**Co-immunoprecipitation of the mimivirus membrane protein L323 from infected Acanthamoeba castellanii**

L323 is an uncharacterized mimivirus protein predicted to be myristoylated and associated with membranes. It was tagged with HA at its native locus in the viral genome. Acanthamoeba castellanii cells infected with the tagged virus were cross-linked with formaldehyde 6 hours after infection, and complexes were pulled down with anti-HA beads. Untagged wild-type virus infections provide the background.

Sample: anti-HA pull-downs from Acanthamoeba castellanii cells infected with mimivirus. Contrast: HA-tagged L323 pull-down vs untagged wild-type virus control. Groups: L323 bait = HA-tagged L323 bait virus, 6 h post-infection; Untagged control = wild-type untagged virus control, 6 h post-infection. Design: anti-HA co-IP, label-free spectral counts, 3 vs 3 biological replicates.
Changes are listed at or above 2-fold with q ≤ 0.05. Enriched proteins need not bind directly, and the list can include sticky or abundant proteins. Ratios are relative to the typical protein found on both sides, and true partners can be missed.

Of 1105 proteins compared, 7 were enriched.

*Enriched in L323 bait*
{"id": "L487", "description": "hypothetical protein", "fold": "25x", "consistent_replicates": "3/3"}
{"id": "L323", "description": "uncharacterized myristoylated membrane protein", "fold": "16x", "consistent_replicates": "3/3"}
{"id": "L288", "description": "putative B-type lectin protein", "fold": "12x", "consistent_replicates": "3/3"}

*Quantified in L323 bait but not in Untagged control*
{"id": "R676b", "description": "hypothetical protein", "replicates_detected": "3/3"}
{"id": "R443", "description": "thioredoxin domain-containing protein", "replicates_detected": "3/3"}
{"id": "R317", "description": "hypothetical protein", "replicates_detected": "3/3"}
{"id": "L701", "description": "hypothetical protein", "replicates_detected": "3/3"}

The co-purifying proteins that pass the test are all viral, including a putative B-type lectin (L288) and the thioredoxin domain-containing protein R443. The uncharacterized viral protein L487 is enriched even more strongly than the bait.